Title: Homo sapiens MAPK9 (Mitogen-activated protein kinase 9) [P45984] (entries 1 to 199 of 398)

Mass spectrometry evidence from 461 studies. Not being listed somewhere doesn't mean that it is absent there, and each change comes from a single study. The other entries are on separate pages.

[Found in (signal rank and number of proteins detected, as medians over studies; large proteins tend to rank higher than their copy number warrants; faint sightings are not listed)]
• appendix	rank 170 of 2000 (1 study)
• skeletal muscle	rank 830 of 3600 (6 studies, 160 to 2000)
• anus	rank 790 of 2600 (1 study)
• temporal lobe	rank 970 of 3800 (1 study)
• cultured adipocytes	rank 1400 of 6000 (1 study)
• MAST109 cells	rank 1700 of 8700 (1 study)
• adrenal gland	rank 1500 of 6300 (3 studies, 1400 to 2700)
• SU.86.86 cells	rank 1700 of 7900 (1 study)
• parietal cortex	rank 1100 of 3700 (1 study)
• myotubes	rank 1400 of 4800 (1 study)
• ovary	rank 960 of 2300 (1 study)
• KCNR cells	rank 1900 of 8700 (1 study)
• placenta	rank 1100 of 2500 (1 study)
• brain	rank 1500 of 4700 (3 studies, 1200 to 1800)
• melanoma	rank 1900 of 7300 (1 study)
• dermal microvascular endothelial cells	rank 1800 of 6700 (2 studies, 1100 to 2500)
• Mast97 cells	rank 2100 of 8700 (1 study)
• pancreas	rank 1700 of 5500 (2 studies, 850 to 2500)
• Purkinje cells	rank 1300 of 3400 (1 study)
• cerebellum	rank 1300 of 3400 (2 studies, 1200 to 1400)
• pancreatic stroma	rank 1700 of 5300 (1 study)
• tumor interstitial fluid	rank 1100 of 2200 (1 study)
• exocrine pancreas	rank 1800 of 5800 (2 studies, 1400 to 2100)
• HEK293 Flp-In cells	rank 2300 of 8400 (1 study)
• midbrain organoids	rank 2000 of 6300 (1 study)
• seminal vesicle	rank 1100 of 1800 (1 study)
• exocrine pancreas parenchyma	rank 2000 of 5900 (1 study)
• LM2 cells	rank 2300 of 7400 (1 study)
• coronary artery smooth muscle cells	rank 1700 of 4000 (1 study)
• MRC-5 cells (Homo sapiens with Simian adenovirus Y25 with Severe acute respiratory syndrome coronavirus 2)	rank 2000 of 5900 (1 study)
• heart left ventricle	rank 2200 of 6800 (2 studies, 1600 to 2800)
• cancer cell lines	rank 2300 of 7300 (1 study)
• frontal cortex	rank 1700 of 4100 (3 studies, 1600 to 2100)
• H1299 cells	rank 2400 of 7500 (2 studies, 950 to 3800)
• MRC-5 cells	rank 1900 of 4700 (2 studies, 1800 to 2000)
• endometrium	rank 1800 of 4000 (1 study)
• T-REx-293 cells	rank 2700 of 8900 (1 study)
• MNT-1 cells	rank 2200 of 5800 (2 studies, 2000 to 2400)
• glioma stem cells	rank 2400 of 7000 (3 studies, 2300 to 6700)
• NCI-H660 cells	rank 2900 of 9500 (1 study)
• pancreatic islets	rank 2500 of 6900 (1 study)
• gingival fibroblasts (Homo sapiens with Human alphaherpesvirus 1)	rank 2200 of 5200 (1 study)
• A549 cells (Homo sapiens with Simian adenovirus Y25 with Severe acute respiratory syndrome coronavirus 2)	rank 2400 of 6400 (1 study)
• HCCLM3 cells	rank 2400 of 5800 (1 study)
• MFM223 and MDA-MB-231 cells	rank 2600 of 6900 (1 study)
• medulla oblongata	rank 1700 of 2900 (1 study)
• cholangiocytes	rank 2700 of 7500 (1 study)
• myocardium	rank 2400 of 6000 (1 study)
• A2780 cells	rank 2800 of 7600 (2 studies, 1900 to 3600)
• stem cell-derived cardiomyocyte aggregates	rank 2000 of 4000 (1 study)
• tear fluid	rank 1800 of 3200 (2 studies, 1300 to 2300)
• BJ fibroblasts	rank 1600 of 2500 (1 study)
• sensorimotor cortex	rank 1800 of 3200 (1 study)
• diffuse intrinsic pontine glioma cells	rank 2100 of 4100 (1 study)
• prostate cancer cells	rank 3300 of 9600 (1 study)
• Ishikawa cells	rank 2400 of 5400 (2 studies, 1700 to 3200)
• white matter	rank 2100 of 4000 (2 studies, 700 to 3500)
• skin fibroblasts	rank 2700 of 6700 (2 studies, 2200 to 3300)
• blood platelets	rank 2200 of 4100 (1 study)
• lung	rank 2600 of 5800 (3 studies, 930 to 3700)
• induced neurons	rank 3000 of 7800 (2 studies, 700 to 5300)
• MDA-MB-468 cells	rank 3200 of 8800 (2 studies, 3000 to 3300)
• HLE-B3 cells	rank 2300 of 4600 (1 study)
• temporal cortex	rank 2400 of 4800 (2 studies, 2100 to 2700)
• neutrophils	rank 2400 of 5000 (1 study)
• middle temporal gyrus	rank 2000 of 3200 (1 study)
• blood neutrophils	rank 2200 of 4100 (3 studies, 450 to 2700)
• iPSC-derived macrophages	rank 2500 of 5300 (3 studies, 680 to 3600)
• PANC-1 cells	rank 3200 of 8400 (1 study)
• HEK293 cells	rank 2900 of 7200 (24 studies, middle half 2500 to 4000)
• AGS cells	rank 2500 of 5300 (3 studies, 2500 to 3700)
• MelJuSo cells	rank 2900 of 6700 (1 study)
• left ventricle	rank 2600 of 5600 (4 studies, 2200 to 3800)
• DKFZ-BT66 cells	rank 2700 of 5700 (1 study)
• breast tumor	rank 2600 of 5400 (2 studies, 2000 to 3200)
• liver endothelial cells	rank 3300 of 8400 (1 study)
• MO3.13 cells	rank 2000 of 3200 (1 study)
• LNCaP AI cells	rank 2900 of 6700 (1 study)
• Flp-In 293 cells	rank 3100 of 7700 (1 study)
• cortical organoids	rank 2500 of 4900 (2 studies, 2100 to 2900)
• perirhinal cortex	rank 2500 of 4900 (1 study)
• HK-2 cells (Homo sapiens with Severe acute respiratory syndrome coronavirus 2)	rank 2400 of 4300 (1 study)
• cardiac endothelial cells	rank 3300 of 8400 (1 study)
• SNU-387 cells	rank 2900 of 6300 (2 studies, 2800 to 3000)
• HEK293T cells	rank 3000 of 7000 (19 studies, middle half 2400 to 3500)
• LX-2 cells	rank 3100 of 7300 (2 studies, 2400 to 3900)
• prefrontal cortex	rank 3400 of 8500 (1 study)
• brain endothelial cells	rank 3400 of 8500 (1 study)
• colorectal tumor	rank 3300 of 8000 (2 studies, 1200 to 5400)
• iPSC-derived cortical neurons	rank 2500 of 4600 (1 study)
• HMy2.C1R cells	rank 3200 of 7700 (1 study)
• PSN1 cells	rank 3500 of 8900 (1 study)
• MOLT-4 cells	rank 2900 of 6100 (1 study)
• kidney tubular epithelial cells	rank 3600 of 9200 (1 study)
• lung endothelial cells	rank 3400 of 8500 (1 study)
• head and neck squamous cell carcinoma tumor	rank 3600 of 9200 (1 study)
• kidney	rank 3000 of 6400 (1 study)
• substantia nigra	rank 2700 of 5200 (1 study)
• RKO cells	rank 3000 of 6500 (6 studies, 810 to 4300)
• tumor	rank 3000 of 6200 (1 study)
• A-498 cells	rank 3200 of 7400 (1 study)
• dermal fibroblasts	rank 2900 of 6100 (4 studies, 1200 to 3300)
• SEM cells	rank 3400 of 8100 (1 study)
• Jurkat cells	rank 3300 of 7500 (9 studies, middle half 2600 to 4300)
• HUVEC	rank 3300 of 7500 (4 studies, 3100 to 4600)
• kidney endothelial cells	rank 3500 of 8500 (1 study)
• A673 cells	rank 3000 of 6300 (1 study)
• HMC3 cells	rank 3400 of 8200 (1 study)
• LPS141 cells	rank 3100 of 6600 (1 study)
• KM12 cells	rank 2500 of 4300 (1 study)
• monocyte-derived macrophages	rank 2900 of 5800 (2 studies, 2100 to 3700)
• MCF-7 cells	rank 3300 of 7200 (11 studies, middle half 2900 to 3600)
• A549-hACE2 cells (Homo sapiens with Severe acute respiratory syndrome coronavirus 2)	rank 3100 of 6700 (1 study)
• right atrium	rank 2800 of 5200 (2 studies, 2700 to 2900)
• cerebral cortex	rank 3000 of 6100 (2 studies, 2900 to 3100)
• SW480 cells	rank 3500 of 8200 (4 studies, 2500 to 4200)
• soleus muscle	rank 3000 of 5800 (1 study)
• cardiac fibroblasts	rank 2500 of 3900 (1 study)
• VCaP cells	rank 3100 of 6300 (2 studies, 2900 to 3300)
• blood outgrowth endothelial cells	rank 3600 of 8300 (1 study)
• metastatic pancreatic ductal adenocarcinoma tumor	rank 3300 of 7000 (1 study)
• A375 cells	rank 3300 of 6900 (2 studies, 3200 to 3300)
• CA1 region of hippocampus	rank 2900 of 5300 (1 study)
• aortic endothelial cells	rank 3700 of 8600 (1 study)
• A549-hACE2 cells	rank 3200 of 6700 (1 study)
• entorhinal cortex	rank 2700 of 4800 (1 study)
• H460 cells	rank 3200 of 6500 (1 study)
• astrocytes	rank 3000 of 5600 (1 study)
• TEX cells	rank 3300 of 6800 (1 study)
• meibomian gland carcinoma cells	rank 2400 of 3800 (1 study)
• mesenchymal stem cells	rank 3100 of 6300 (1 study)
• GSC456 glioblastoma stem cells	rank 3300 of 7000 (1 study)
• MM.1S cells	rank 3300 of 6800 (3 studies, 2800 to 3800)
• T cells	rank 2900 of 5300 (2 studies, 2500 to 3300)
• SK-N-BE(2) cells	rank 3500 of 7600 (1 study)
• pancreatic neuroendocrine neoplasm	rank 3400 of 7000 (1 study)
• nasal mucosa	rank 2500 of 4000 (1 study)
• honeycomb cyst airway	rank 2400 of 3500 (1 study)
• microglia	rank 3400 of 7200 (1 study)
• thoracic aorta	rank 3300 of 6800 (1 study)
• hippocampus	rank 2900 of 5000 (2 studies, 2700 to 3000)
• umbilical vein endothelial cells	rank 3200 of 6200 (2 studies, 2400 to 3900)
• GAMG cells	rank 3400 of 7000 (2 studies, 2600 to 4200)
• iPSC-derived endothelial cells	rank 3400 of 6700 (1 study)
• cervical squamous cell carcinoma cells	rank 3300 of 6300 (1 study)
• iPSC-derived cardiomyocyte differentiation culture	rank 2700 of 4400 (1 study)
• patient-derived tumoroids	rank 3300 of 6600 (1 study)
• BT-20 cells	rank 3200 of 6000 (2 studies, 2700 to 3600)
• SNU-C5 cells (Homo sapiens with Escherichia coli)	rank 3900 of 9100 (1 study)
• synovial fibroblasts	rank 3200 of 6000 (1 study)
• SH-SY5Y cells	rank 3800 of 8600 (6 studies, 2200 to 5700)
• left atrium	rank 3000 of 5300 (1 study)
• Calu-3 cells (Homo sapiens with Severe acute respiratory syndrome coronavirus 2)	rank 3600 of 7400 (4 studies, 2500 to 4700)
• ovarian clear cell carcinoma cells	rank 3200 of 6100 (1 study)
• MCF10A cells	rank 3600 of 7400 (3 studies, 2600 to 4400)
• HCT-15 cells	rank 3100 of 5400 (1 study)
• hCMEC/D3 cells	rank 3100 of 5500 (2 studies, 1700 to 4500)
• femoral artery	rank 2500 of 3600 (1 study)
• iPSC-derived microglia	rank 3400 of 6700 (2 studies, 2800 to 4100)
• AML cells	rank 3400 of 6600 (1 study)
• SNU-C5 cells	rank 3800 of 8000 (1 study)
• H441 cells	rank 3700 of 7700 (2 studies, 3500 to 3900)
• COR-L24 cells	rank 3900 of 8500 (1 study)
• MV4-11 cells	rank 3600 of 7400 (3 studies, 3300 to 6200)
• colon	rank 2900 of 4600 (2 studies, 1600 to 4200)
• NCI-H2030 cells	rank 3400 of 6200 (1 study)
• articular chondrocytes	rank 3600 of 7200 (1 study)
• interventricular septum	rank 3100 of 5400 (1 study)
• LNCaP cells	rank 3400 of 6400 (4 studies, 2800 to 4200)
• foreskin fibroblasts	rank 3600 of 7200 (1 study)
• SaOS-2 cells	rank 3600 of 7000 (1 study)
• monocyte-derived mature dendritic cells (Homo sapiens with Human alphaherpesvirus 2)	rank 2700 of 3800 (1 study)
• lung adenocarcinoma cells	rank 3600 of 7100 (2 studies, 3300 to 3900)
• hTERT RPE-1 cells	rank 3800 of 7800 (2 studies, 3200 to 4400)
• astrocytes (Homo sapiens with Severe acute respiratory syndrome coronavirus 2)	rank 3200 of 5600 (1 study)
• pancreatic cancer cells	rank 3300 of 5900 (2 studies, 2700 to 3900)
• bone marrow mesenchymal stromal cells	rank 3300 of 5800 (1 study)
• iPSC-derived cardiomyocytes	rank 3500 of 6400 (4 studies, 3300 to 5300)
• lymphoma cell lines	rank 4200 of 9100 (1 study)
• BE(2)-C cells	rank 3700 of 7400 (1 study)
• CD4+CCR6+ T cells	rank 3100 of 5000 (1 study)
• U-87 MG cells	rank 3200 of 5400 (2 studies, 1700 to 4800)
• kidney tubulointerstitium	rank 3600 of 6800 (1 study)
• Flp-In T-REx 293 cells	rank 4000 of 8300 (1 study)
• liver	rank 3200 of 5400 (7 studies, 350 to 4300)
• HCT116 cells	rank 3800 of 7600 (8 studies, middle half 3300 to 4400)
• medulloblastoma tumor	rank 4000 of 8300 (1 study)
• THP-1 cells	rank 3400 of 5900 (8 studies, middle half 3000 to 3500)
• 22Rv1 cells	rank 3700 of 7000 (2 studies, 2900 to 4500)
• JeKo-1 cells	rank 3300 of 5500 (1 study)
• tonsil	rank 3100 of 5000 (1 study)
• iPSC-derived astrocytes (Homo sapiens with JC polyomavirus)	rank 3900 of 7600 (1 study)
• SK-MEL-147 cells	rank 4000 of 8000 (1 study)
• PC-3 cells	rank 3800 of 7200 (4 studies, 2900 to 4700)
• MEG-01 cells	rank 3800 of 7300 (2 studies, 3400 to 4200)
• iPSC-derived midbrain dopaminergic neurons	rank 3700 of 6800 (2 studies, 3600 to 3800)
• transplanted colon organoids	rank 3700 of 6700 (1 study)
• THP-1 cells (Homo sapiens with Semliki Forest virus)	rank 3200 of 4900 (1 study)
• Ewing sarcoma xenograft tumors (Homo sapiens with Mus musculus)	rank 3400 of 5600 (1 study)